Urinary kynurenine-pathway metabolites in proliferative lupus nephritis versus healthy people (Homo sapiens)

Morning urine from lupus patients with biopsy-proven proliferative nephritis (pure class III or IV) and from healthy volunteers was analysed by targeted LC-MS/MS. The panel covers tryptophan and its kynurenine-pathway products. This pathway is the main route of tryptophan breakdown and branches towards NAD, quinolinic acid, picolinic acid and kynurenic acid.

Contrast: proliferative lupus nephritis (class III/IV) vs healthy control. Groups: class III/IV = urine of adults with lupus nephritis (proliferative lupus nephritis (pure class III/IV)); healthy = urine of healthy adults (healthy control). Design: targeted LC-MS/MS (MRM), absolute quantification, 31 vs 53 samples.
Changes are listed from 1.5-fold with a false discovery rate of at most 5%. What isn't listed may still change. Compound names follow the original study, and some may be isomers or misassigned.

Of 8 compounds compared, none was higher and 1 lower in “class III/IV” than in “healthy”.

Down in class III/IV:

| Metabolite | Fold change | Consistent replicates | q |
| --- | --- | --- | --- |
| Picolinic acid | 1.6x | 24/31 | 0.003 |

Picolinic acid is lower in patients. The study found the picolinic acid to tryptophan ratio lower in membranous than in proliferative lupus nephritis and used it to tell the two classes apart.